10 kDa heat shock protein, mitochondrial (V5HMV9) in Ixodes ricinus

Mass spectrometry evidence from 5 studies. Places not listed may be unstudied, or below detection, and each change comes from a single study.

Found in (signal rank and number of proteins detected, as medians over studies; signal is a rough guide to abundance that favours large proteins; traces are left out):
- hemocytes | no. 31 of 220 (1 study)
- midgut | no. 61 of 620 (4 studies, 37 to 96)

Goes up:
- midgut of Ixodes ricinus nymphs; two days of feeding vs unfed: 1.6-fold (n=3)
- midgut of adult female Ixodes ricinus ticks; 1 day of feeding vs unfed: 2-fold (n=3)
- midgut of adult female Ixodes ricinus ticks; 3 days of feeding vs unfed: 2-fold (n=3)
- midgut of adult female Ixodes ricinus ticks; 4 days after detachment vs unfed: 2.3-fold (n=3)
- midgut of adult female Ixodes ricinus ticks; 6 days after detachment vs unfed: 2.4-fold (n=3)